# mglA Galactose/methyl galactoside import ATP-binding protein MglA, Escherichia coli

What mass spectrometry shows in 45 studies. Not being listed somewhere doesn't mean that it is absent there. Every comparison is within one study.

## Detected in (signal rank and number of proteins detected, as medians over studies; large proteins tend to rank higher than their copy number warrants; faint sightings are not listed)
cultured cells (Escherichia coli with Piromyces finnis) — no. 310 of 1600 (1 study)
cultured cells (Escherichia coli with Escherichia virus T7) — no. 460 of 2700 (1 study)
cultured cells — no. 790 of 1900 (35 studies, middle half 660 to 1100)
biofilm — no. 1200 of 2100 (2 studies, 1100 to 1200)

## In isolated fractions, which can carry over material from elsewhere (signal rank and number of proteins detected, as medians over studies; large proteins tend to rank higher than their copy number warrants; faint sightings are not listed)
cultured cells, membrane vesicles, gradient fraction 8 — no. 85 of 2000 (1 study)
cultured cells, membrane vesicles, gradient fraction 7 — no. 97 of 2000 (1 study)
cultured cells, membrane vesicles — no. 86 of 1500 (1 study)
cultured cells, membrane vesicles, gradient fraction 11 — no. 99 of 1900 (1 study)
cultured cells, membrane vesicles, gradient fraction 10 — no. 78 of 1100 (1 study)
cultured cells, membrane vesicles, gradient fraction 6 — no. 120 of 2000 (1 study)
cultured cells, membrane vesicles, gradient fraction 2 — no. 80 of 760 (1 study)
cultured cells, membrane vesicles, gradient fraction 5 — no. 140 of 2000 (1 study)
cultured cells, membrane vesicles, gradient fraction 3 — no. 130 of 1600 (1 study)
cultured cells, membrane vesicles, gradient fraction 4 — no. 140 of 2000 (1 study)
cultured cells, membranes — no. 170 of 1600 (2 studies, 120 to 220)
cultured cells, protein aggregates — no. 370 of 2400 (1 study)

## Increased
Escherichia coli MG1655 cells grown in LB | dnaKJ deletion vs wild type | 1.7x (n=2)
Escherichia coli BW25113 total proteome | combined ettA, uup, yheS and ybiT deletion vs wild type | 3.5x (n=2)
uropathogenic Escherichia coli CFT073 cells grown in MOPS glucose minimal medium | aerobic vs anaerobic growth, wild type | 2.1x (n=3)
Escherichia coli K-12 cultures grown in LB | carbon starvation (4 h in M9 salts without carbon) vs exponential growth in LB | 2x (n=2)
Escherichia coli K-12 MG1655 cells grown in Gutnick minimal medium and nitrogen-starved for 24 h | hfq deletion vs wild type | 2x (n=3)
engineered formatotrophic Escherichia coli K4 strains | K4M* strain vs K4e parental strain | 5.7x (n=3)
engineered formatotrophic Escherichia coli K4 strains | evolved K4Me1 vs K4e parental strain | 11x (n=3)
engineered formatotrophic Escherichia coli K4 strains | evolved K4Me2 vs K4e parental strain | 12x (n=3)

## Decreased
Escherichia coli K-12 cells | valine added vs no addition, editing-deficient IleRS | quantified only in ed blank (n=4)
Escherichia coli K-12 cells | norvaline added vs no addition, editing-deficient IleRS | quantified only in ed blank (n=4)
Escherichia coli K-12 cells growing in LB | 90 min outgrowth vs stationary phase (0 min) | 3.5x (n=2)
Escherichia coli ATCC 25922 grown to early stationary phase in Mueller-Hinton broth | nitroxoline-resistant mutant M1 vs wild type | 2.6x (n=4)

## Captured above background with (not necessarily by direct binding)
photoaffinity probe streptavidin pull-downs from Escherichia coli K-12 lysate | phosphohistidine analog probe pull-down vs methyl control probe pull-down | 5.5x (n=3)
soluble lysate of Escherichia coli on Ni-NTA columns | Resc4 pull-down vs column without bait | quantified only in Resc4 bait (n=2)

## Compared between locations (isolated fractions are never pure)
Escherichia coli K-12 MG1655 cells grown in LB to early stationary phase | Tris/Triton X-100-soluble fraction vs Tris-soluble fraction | quantified only in Triton-soluble (n=3)